## Kryptolebias marmoratus XP_017266960.1 ATP synthase subunit gamma, mitochondrial isoform X1

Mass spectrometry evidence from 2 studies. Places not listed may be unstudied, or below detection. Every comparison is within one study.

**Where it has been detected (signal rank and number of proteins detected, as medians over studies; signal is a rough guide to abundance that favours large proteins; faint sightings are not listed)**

- brain; no. 260 of 810 (1 study)
- liver; no. 370 of 800 (1 study)
- forebrain; no. 640 of 1200 (1 study)